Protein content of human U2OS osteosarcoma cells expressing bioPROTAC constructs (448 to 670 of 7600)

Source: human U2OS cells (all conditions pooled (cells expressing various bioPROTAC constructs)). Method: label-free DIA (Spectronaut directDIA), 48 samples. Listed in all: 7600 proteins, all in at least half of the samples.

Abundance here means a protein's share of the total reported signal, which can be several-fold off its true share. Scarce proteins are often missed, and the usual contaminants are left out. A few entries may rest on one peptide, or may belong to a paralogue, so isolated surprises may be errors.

{"rank": 448, "gene_name": "KARS1", "protein_id": "Q15046", "share (ppm)": 350}
{"rank": 449, "gene_name": "MKI67", "protein_id": "P46013", "share (ppm)": 350}
{"rank": 450, "gene_name": "DARS1", "protein_id": "P14868", "share (ppm)": 350}
{"rank": 451, "gene_name": "COPA", "protein_id": "P53621", "share (ppm)": 350}
{"rank": 452, "gene_name": "RPL8", "protein_id": "P62917", "share (ppm)": 350}
{"rank": 453, "gene_name": "SSRP1", "protein_id": "Q08945", "share (ppm)": 340}
{"rank": 454, "gene_name": "OLA1", "protein_id": "Q9NTK5", "share (ppm)": 340}
{"rank": 455, "gene_name": "GART", "protein_id": "P22102", "share (ppm)": 340}
{"rank": 456, "gene_name": "BZW2", "protein_id": "Q9Y6E2", "share (ppm)": 340}
{"rank": 457, "gene_name": "SPTBN1", "protein_id": "Q01082", "share (ppm)": 340}
{"rank": 458, "gene_name": "DPYSL2", "protein_id": "Q16555", "share (ppm)": 340}
{"rank": 459, "gene_name": "CYB5R3", "protein_id": "P00387", "share (ppm)": 340}
{"rank": 460, "gene_name": "DDT", "protein_id": "P30046", "share (ppm)": 340}
{"rank": 461, "gene_name": "ACLY", "protein_id": "P53396", "share (ppm)": 340}
{"rank": 462, "gene_name": "EIF3E", "protein_id": "P60228", "share (ppm)": 340}
{"rank": 463, "gene_name": "EBNA1BP2", "protein_id": "Q99848", "share (ppm)": 340}
{"rank": 464, "gene_name": "STRAP", "protein_id": "Q9Y3F4", "share (ppm)": 340}
{"rank": 465, "gene_name": "ACO2", "protein_id": "Q99798", "share (ppm)": 340}
{"rank": 466, "gene_name": "PSMC6", "protein_id": "P62333", "share (ppm)": 340}
{"rank": 467, "gene_name": "DNAJB1", "protein_id": "P25685", "share (ppm)": 340}
{"rank": 468, "gene_name": "RPL36AL", "protein_id": "Q969Q0", "share (ppm)": 340}
{"rank": 469, "gene_name": "PDLIM7", "protein_id": "Q9NR12", "share (ppm)": 340}
{"rank": 470, "gene_name": "PSMC4", "protein_id": "P43686", "share (ppm)": 330}
{"rank": 471, "gene_name": "HSD17B10", "protein_id": "Q99714", "share (ppm)": 330}
{"rank": 472, "gene_name": "VANGL1", "protein_id": "Q8TAA9", "share (ppm)": 330}
{"rank": 473, "gene_name": "HSPA4", "protein_id": "P34932", "share (ppm)": 330}
{"rank": 474, "gene_name": "GMPS", "protein_id": "P49915", "share (ppm)": 330}
{"rank": 475, "gene_name": "CNDP2", "protein_id": "Q96KP4", "share (ppm)": 330}
{"rank": 476, "gene_name": "FHL2", "protein_id": "Q14192", "share (ppm)": 330}
{"rank": 477, "gene_name": "SF3B3", "protein_id": "Q15393", "share (ppm)": 330}
{"rank": 478, "gene_name": "U2AF2", "protein_id": "P26368", "share (ppm)": 330}
{"rank": 479, "gene_name": "PBK", "protein_id": "Q96KB5", "share (ppm)": 330}
{"rank": 480, "gene_name": "RALY", "protein_id": "Q9UKM9", "share (ppm)": 330}
{"rank": 481, "gene_name": "GLRX3", "protein_id": "O76003", "share (ppm)": 330}
{"rank": 482, "gene_name": "PUF60", "protein_id": "Q9UHX1", "share (ppm)": 330}
{"rank": 483, "gene_name": "PRDX3", "protein_id": "P30048", "share (ppm)": 330}
{"rank": 484, "gene_name": "DNAJC8", "protein_id": "O75937", "share (ppm)": 330}
{"rank": 485, "gene_name": "COX4I1", "protein_id": "P13073", "share (ppm)": 330}
{"rank": 486, "gene_name": "GRSF1", "protein_id": "Q12849", "share (ppm)": 320}
{"rank": 487, "gene_name": "EIF3L", "protein_id": "Q9Y262", "share (ppm)": 320}
{"rank": 488, "gene_name": "PSMD11", "protein_id": "O00231", "share (ppm)": 320}
{"rank": 489, "gene_name": "TOP1", "protein_id": "P11387", "share (ppm)": 320}
{"rank": 490, "gene_name": "ACOT7", "protein_id": "O00154", "share (ppm)": 320}
{"rank": 491, "gene_name": "PSMB6", "protein_id": "P28072", "share (ppm)": 320}
{"rank": 492, "gene_name": "RBMX", "protein_id": "P38159", "share (ppm)": 320}
{"rank": 493, "gene_name": "PSMC1", "protein_id": "P62191", "share (ppm)": 320}
{"rank": 494, "gene_name": "SARNP", "protein_id": "P82979", "share (ppm)": 320}
{"rank": 495, "gene_name": "YBX1", "protein_id": "P67809", "share (ppm)": 320}
{"rank": 496, "gene_name": "TMSB4X", "protein_id": "P62328", "share (ppm)": 320}
{"rank": 497, "gene_name": "MYG1", "protein_id": "Q9HB07", "share (ppm)": 320}
{"rank": 498, "gene_name": "MTHFD2", "protein_id": "P13995", "share (ppm)": 320}
{"rank": 499, "gene_name": "TRAP1", "protein_id": "Q12931", "share (ppm)": 320}
{"rank": 500, "gene_name": "FBL", "protein_id": "P22087", "share (ppm)": 320}
{"rank": 501, "gene_name": "TSN", "protein_id": "Q15631", "share (ppm)": 310}
{"rank": 502, "gene_name": "DPYSL3", "protein_id": "Q14195", "share (ppm)": 310}
{"rank": 503, "gene_name": "TXNRD1", "protein_id": "Q16881", "share (ppm)": 310}
{"rank": 504, "gene_name": "RRBP1", "protein_id": "Q9P2E9", "share (ppm)": 310}
{"rank": 505, "gene_name": "GSTO1", "protein_id": "P78417", "share (ppm)": 310}
{"rank": 506, "gene_name": "ACTR3", "protein_id": "P61158", "share (ppm)": 310}
{"rank": 507, "gene_name": "SRSF6", "protein_id": "Q13247", "share (ppm)": 310}
{"rank": 508, "gene_name": "MACROH2A1", "protein_id": "O75367", "share (ppm)": 310}
{"rank": 509, "gene_name": "DBN1", "protein_id": "Q16643", "share (ppm)": 310}
{"rank": 510, "gene_name": "NSFL1C", "protein_id": "Q9UNZ2", "share (ppm)": 310}
{"rank": 511, "gene_name": "SNU13", "protein_id": "P55769", "share (ppm)": 310}
{"rank": 512, "gene_name": "PFDN5", "protein_id": "Q99471", "share (ppm)": 310}
{"rank": 513, "gene_name": "THRAP3", "protein_id": "Q9Y2W1", "share (ppm)": 310}
{"rank": 514, "gene_name": "RPL31", "protein_id": "P62899", "share (ppm)": 310}
{"rank": 515, "gene_name": "EIF2S3", "protein_id": "P41091", "share (ppm)": 310}
{"rank": 516, "gene_name": "DBI", "protein_id": "P07108", "share (ppm)": 310}
{"rank": 517, "gene_name": "TKT", "protein_id": "P29401", "share (ppm)": 310}
{"rank": 518, "gene_name": "ELAVL1", "protein_id": "Q15717", "share (ppm)": 310}
{"rank": 519, "gene_name": "TPT1", "protein_id": "P13693", "share (ppm)": 300}
{"rank": 520, "gene_name": "UQCRFS1", "protein_id": "P47985", "share (ppm)": 300}
{"rank": 521, "gene_name": "EIF3J", "protein_id": "O75822", "share (ppm)": 300}
{"rank": 522, "gene_name": "DDX17", "protein_id": "Q92841", "share (ppm)": 300}
{"rank": 523, "gene_name": "FEN1", "protein_id": "P39748", "share (ppm)": 300}
{"rank": 524, "gene_name": "PALLD", "protein_id": "Q8WX93", "share (ppm)": 300}
{"rank": 525, "gene_name": "EIF4H", "protein_id": "Q15056", "share (ppm)": 300}
{"rank": 526, "gene_name": "SFXN1", "protein_id": "Q9H9B4", "share (ppm)": 300}
{"rank": 527, "gene_name": "SH3GL1", "protein_id": "Q99961", "share (ppm)": 300}
{"rank": 528, "gene_name": "CRYAB", "protein_id": "P02511", "share (ppm)": 300}
{"rank": 529, "gene_name": "ATOX1", "protein_id": "O00244", "share (ppm)": 300}
{"rank": 530, "gene_name": "DEK", "protein_id": "P35659", "share (ppm)": 300}
{"rank": 531, "gene_name": "USP5", "protein_id": "P45974", "share (ppm)": 300}
{"rank": 532, "gene_name": "ERP44", "protein_id": "Q9BS26", "share (ppm)": 300}
{"rank": 533, "gene_name": "ITGA3", "protein_id": "P26006", "share (ppm)": 300}
{"rank": 534, "gene_name": "SNRPA1", "protein_id": "P09661", "share (ppm)": 300}
{"rank": 535, "gene_name": "SF3B1", "protein_id": "O75533", "share (ppm)": 300}
{"rank": 536, "gene_name": "NQO1", "protein_id": "P15559", "share (ppm)": 300}
{"rank": 537, "gene_name": "FKBP1A", "protein_id": "P62942", "share (ppm)": 300}
{"rank": 538, "gene_name": "ADH5", "protein_id": "P11766", "share (ppm)": 300}
{"rank": 539, "gene_name": "FXR2", "protein_id": "P51116", "share (ppm)": 290}
{"rank": 540, "gene_name": "CORO1C", "protein_id": "Q9ULV4", "share (ppm)": 290}
{"rank": 541, "gene_name": "CTSZ", "protein_id": "Q9UBR2", "share (ppm)": 290}
{"rank": 542, "gene_name": "PAK2", "protein_id": "Q13177", "share (ppm)": 290}
{"rank": 543, "gene_name": "TFAM", "protein_id": "Q00059", "share (ppm)": 290}
{"rank": 544, "gene_name": "RTN4", "protein_id": "Q9NQC3", "share (ppm)": 290}
{"rank": 545, "gene_name": "PSMA5", "protein_id": "P28066", "share (ppm)": 290}
{"rank": 546, "gene_name": "ARHGDIA", "protein_id": "P52565", "share (ppm)": 290}
{"rank": 547, "gene_name": "TMEM43", "protein_id": "Q9BTV4", "share (ppm)": 290}
{"rank": 548, "gene_name": "RNH1", "protein_id": "P13489", "share (ppm)": 290}
{"rank": 549, "gene_name": "ALDH7A1", "protein_id": "P49419", "share (ppm)": 290}
{"rank": 550, "gene_name": "ACTR1A", "protein_id": "P61163", "share (ppm)": 290}
{"rank": 551, "gene_name": "RTCB", "protein_id": "Q9Y3I0", "share (ppm)": 290}
{"rank": 552, "gene_name": "SLIRP", "protein_id": "Q9GZT3", "share (ppm)": 290}
{"rank": 553, "gene_name": "RPL23", "protein_id": "P62829", "share (ppm)": 280}
{"rank": 554, "gene_name": "RUVBL1", "protein_id": "Q9Y265", "share (ppm)": 280}
{"rank": 555, "gene_name": "CDK1", "protein_id": "P06493", "share (ppm)": 280}
{"rank": 556, "gene_name": "SEC31A", "protein_id": "O94979", "share (ppm)": 280}
{"rank": 557, "gene_name": "ATP1A1", "protein_id": "P05023", "share (ppm)": 280}
{"rank": 558, "gene_name": "SNRNP200", "protein_id": "O75643", "share (ppm)": 280}
{"rank": 559, "gene_name": "PSMD1", "protein_id": "Q99460", "share (ppm)": 280}
{"rank": 560, "gene_name": "SFPQ", "protein_id": "P23246", "share (ppm)": 280}
{"rank": 561, "gene_name": "SUPT16H", "protein_id": "Q9Y5B9", "share (ppm)": 280}
{"rank": 562, "gene_name": "SMS", "protein_id": "P52788", "share (ppm)": 280}
{"rank": 563, "gene_name": "PSME3", "protein_id": "P61289", "share (ppm)": 280}
{"rank": 564, "gene_name": "ERO1A", "protein_id": "Q96HE7", "share (ppm)": 280}
{"rank": 565, "gene_name": "HYOU1", "protein_id": "Q9Y4L1", "share (ppm)": 280}
{"rank": 566, "gene_name": "KTN1", "protein_id": "Q86UP2", "share (ppm)": 280}
{"rank": 567, "gene_name": "ARCN1", "protein_id": "P48444", "share (ppm)": 270}
{"rank": 568, "gene_name": "LMAN1", "protein_id": "P49257", "share (ppm)": 270}
{"rank": 569, "gene_name": "PPP3CA", "protein_id": "Q08209", "share (ppm)": 270}
{"rank": 570, "gene_name": "SERPINH1", "protein_id": "P50454", "share (ppm)": 270}
{"rank": 571, "gene_name": "AARS1", "protein_id": "P49588", "share (ppm)": 270}
{"rank": 572, "gene_name": "PTBP1", "protein_id": "P26599", "share (ppm)": 270}
{"rank": 573, "gene_name": "AIMP1", "protein_id": "Q12904", "share (ppm)": 270}
{"rank": 574, "gene_name": "COX7C", "protein_id": "P15954", "share (ppm)": 270}
{"rank": 575, "gene_name": "PES1", "protein_id": "O00541", "share (ppm)": 270}
{"rank": 576, "gene_name": "RCC2", "protein_id": "Q9P258", "share (ppm)": 270}
{"rank": 577, "gene_name": "PDCD6IP", "protein_id": "Q8WUM4", "share (ppm)": 270}
{"rank": 578, "gene_name": "GFPT1", "protein_id": "Q06210", "share (ppm)": 270}
{"rank": 579, "gene_name": "TUBB2B", "protein_id": "Q9BVA1", "share (ppm)": 270}
{"rank": 580, "gene_name": "PSMB2", "protein_id": "P49721", "share (ppm)": 270}
{"rank": 581, "gene_name": "PCBD1", "protein_id": "P61457", "share (ppm)": 270}
{"rank": 582, "gene_name": "CLINT1", "protein_id": "Q14677", "share (ppm)": 270}
{"rank": 583, "gene_name": "DLAT", "protein_id": "P10515", "share (ppm)": 270}
{"rank": 584, "gene_name": "LSM3", "protein_id": "P62310", "share (ppm)": 270}
{"rank": 585, "gene_name": "IARS1", "protein_id": "P41252", "share (ppm)": 270}
{"rank": 586, "gene_name": "MCM7", "protein_id": "P33993", "share (ppm)": 270}
{"rank": 587, "gene_name": "DDX47", "protein_id": "Q9H0S4", "share (ppm)": 270}
{"rank": 588, "gene_name": "PIN1", "protein_id": "Q13526", "share (ppm)": 260}
{"rank": 589, "gene_name": "NOS1", "protein_id": "P29475", "share (ppm)": 260}
{"rank": 590, "gene_name": "ATP2A2", "protein_id": "P16615", "share (ppm)": 260}
{"rank": 591, "gene_name": "SSBP1", "protein_id": "Q04837", "share (ppm)": 260}
{"rank": 592, "gene_name": "GMFB", "protein_id": "P60983", "share (ppm)": 260}
{"rank": 593, "gene_name": "ACADVL", "protein_id": "P49748", "share (ppm)": 260}
{"rank": 594, "gene_name": "PSMD8", "protein_id": "P48556", "share (ppm)": 260}
{"rank": 595, "gene_name": "SYTL5", "protein_id": "Q8TDW5", "share (ppm)": 260}
{"rank": 596, "gene_name": "NARS1", "protein_id": "O43776", "share (ppm)": 260}
{"rank": 597, "gene_name": "LIN7C", "protein_id": "Q9NUP9", "share (ppm)": 260}
{"rank": 598, "gene_name": "CLNS1A", "protein_id": "P54105", "share (ppm)": 260}
{"rank": 599, "gene_name": "IDH1", "protein_id": "O75874", "share (ppm)": 260}
{"rank": 600, "gene_name": "APRT", "protein_id": "P07741", "share (ppm)": 260}
{"rank": 601, "gene_name": "EIF5B", "protein_id": "O60841", "share (ppm)": 260}
{"rank": 602, "gene_name": "YKT6", "protein_id": "O15498", "share (ppm)": 260}
{"rank": 603, "gene_name": "GFUS", "protein_id": "Q13630", "share (ppm)": 260}
{"rank": 604, "gene_name": "ACTL6A", "protein_id": "O96019", "share (ppm)": 260}
{"rank": 605, "gene_name": "MCM5", "protein_id": "P33992", "share (ppm)": 250}
{"rank": 606, "gene_name": "NUP50", "protein_id": "Q9UKX7", "share (ppm)": 250}
{"rank": 607, "gene_name": "MCM6", "protein_id": "Q14566", "share (ppm)": 250}
{"rank": 608, "gene_name": "SRM", "protein_id": "P19623", "share (ppm)": 250}
{"rank": 609, "gene_name": "RPL3", "protein_id": "P39023", "share (ppm)": 250}
{"rank": 610, "gene_name": "CTTN", "protein_id": "Q14247", "share (ppm)": 250}
{"rank": 611, "gene_name": "ACAT1", "protein_id": "P24752", "share (ppm)": 250}
{"rank": 612, "gene_name": "NDUFA4", "protein_id": "O00483", "share (ppm)": 250}
{"rank": 613, "gene_name": "NIN", "protein_id": "Q8N4C6", "share (ppm)": 250}
{"rank": 614, "gene_name": "DCTN2", "protein_id": "Q13561", "share (ppm)": 250}
{"rank": 615, "gene_name": "ACP1", "protein_id": "P24666", "share (ppm)": 250}
{"rank": 616, "gene_name": "CDT1", "protein_id": "Q9H211", "share (ppm)": 250}
{"rank": 617, "gene_name": "GCN1", "protein_id": "Q92616", "share (ppm)": 250}
{"rank": 618, "gene_name": "RBP1", "protein_id": "P09455", "share (ppm)": 250}
{"rank": 619, "gene_name": "LARP1", "protein_id": "Q6PKG0", "share (ppm)": 250}
{"rank": 620, "gene_name": "ERH", "protein_id": "P84090", "share (ppm)": 250}
{"rank": 621, "gene_name": "MVP", "protein_id": "Q14764", "share (ppm)": 240}
{"rank": 622, "gene_name": "FDXR", "protein_id": "P22570", "share (ppm)": 240}
{"rank": 623, "gene_name": "ADSL", "protein_id": "P30566", "share (ppm)": 240}
{"rank": 624, "gene_name": "IPO4", "protein_id": "Q8TEX9", "share (ppm)": 240}
{"rank": 625, "gene_name": "PRDX2", "protein_id": "P32119", "share (ppm)": 240}
{"rank": 626, "gene_name": "AMPD2", "protein_id": "Q01433", "share (ppm)": 240}
{"rank": 627, "gene_name": "MRPL12", "protein_id": "P52815", "share (ppm)": 240}
{"rank": 628, "gene_name": "AKR1B1", "protein_id": "P15121", "share (ppm)": 240}
{"rank": 629, "gene_name": "GOT1", "protein_id": "P17174", "share (ppm)": 240}
{"rank": 630, "gene_name": "UGGT1", "protein_id": "Q9NYU2", "share (ppm)": 240}
{"rank": 631, "gene_name": "UGP2", "protein_id": "Q16851", "share (ppm)": 240}
{"rank": 632, "gene_name": "CTNNA1", "protein_id": "P35221", "share (ppm)": 240}
{"rank": 633, "gene_name": "SMC4", "protein_id": "Q9NTJ3", "share (ppm)": 240}
{"rank": 634, "gene_name": "DDX18", "protein_id": "Q9NVP1", "share (ppm)": 240}
{"rank": 635, "gene_name": "USP14", "protein_id": "P54578", "share (ppm)": 240}
{"rank": 636, "gene_name": "MAP4", "protein_id": "P27816", "share (ppm)": 240}
{"rank": 637, "gene_name": "PLP2", "protein_id": "Q04941", "share (ppm)": 240}
{"rank": 638, "gene_name": "CD59", "protein_id": "P13987", "share (ppm)": 240}
{"rank": 639, "gene_name": "EIF3I", "protein_id": "Q13347", "share (ppm)": 240}
{"rank": 640, "gene_name": "PSMA4", "protein_id": "P25789", "share (ppm)": 240}
{"rank": 641, "gene_name": "FERMT2", "protein_id": "Q96AC1", "share (ppm)": 240}
{"rank": 642, "gene_name": "LIMA1", "protein_id": "Q9UHB6", "share (ppm)": 240}
{"rank": 643, "gene_name": "NOP2", "protein_id": "P46087", "share (ppm)": 240}
{"rank": 644, "gene_name": "SRP68", "protein_id": "Q9UHB9", "share (ppm)": 240}
{"rank": 645, "gene_name": "NENF", "protein_id": "Q9UMX5", "share (ppm)": 230}
{"rank": 646, "gene_name": "HNRNPAB", "protein_id": "Q99729", "share (ppm)": 230}
{"rank": 647, "gene_name": "ARF4", "protein_id": "P18085", "share (ppm)": 230}
{"rank": 648, "gene_name": "RAB7A", "protein_id": "P51149", "share (ppm)": 230}
{"rank": 649, "gene_name": "TNKS", "protein_id": "O95271", "share (ppm)": 230}
{"rank": 650, "gene_name": "APEH", "protein_id": "P13798", "share (ppm)": 230}
{"rank": 651, "gene_name": "PRMT5", "protein_id": "O14744", "share (ppm)": 230}
{"rank": 652, "gene_name": "SPCS1", "protein_id": "Q9Y6A9", "share (ppm)": 230}
{"rank": 653, "gene_name": "EIF3G", "protein_id": "O75821", "share (ppm)": 230}
{"rank": 654, "gene_name": "SAFB2", "protein_id": "Q14151", "share (ppm)": 230}
{"rank": 655, "gene_name": "GPI", "protein_id": "P06744", "share (ppm)": 230}
{"rank": 656, "gene_name": "RTRAF", "protein_id": "Q9Y224", "share (ppm)": 230}
{"rank": 657, "gene_name": "PITPNB", "protein_id": "P48739", "share (ppm)": 230}
{"rank": 658, "gene_name": "HP1BP3", "protein_id": "Q5SSJ5", "share (ppm)": 230}
{"rank": 659, "gene_name": "SLC2A1", "protein_id": "P11166", "share (ppm)": 230}
{"rank": 660, "gene_name": "YWHAH", "protein_id": "Q04917", "share (ppm)": 230}
{"rank": 661, "gene_name": "SRRM2", "protein_id": "Q9UQ35", "share (ppm)": 230}
{"rank": 662, "gene_name": "P4HA1", "protein_id": "P13674", "share (ppm)": 230}
{"rank": 663, "gene_name": "EXOSC10", "protein_id": "Q01780", "share (ppm)": 230}
{"rank": 664, "gene_name": "PPIH", "protein_id": "O43447", "share (ppm)": 230}
{"rank": 665, "gene_name": "CLTB", "protein_id": "P09497", "share (ppm)": 230}
{"rank": 666, "gene_name": "TBCB", "protein_id": "Q99426", "share (ppm)": 230}
{"rank": 667, "gene_name": "ABCE1", "protein_id": "P61221", "share (ppm)": 230}
{"rank": 668, "gene_name": "BTF3L4", "protein_id": "Q96K17", "share (ppm)": 230}
{"rank": 669, "gene_name": "PSAT1", "protein_id": "Q9Y617", "share (ppm)": 230}
{"rank": 670, "gene_name": "ZYX", "protein_id": "Q15942", "share (ppm)": 230}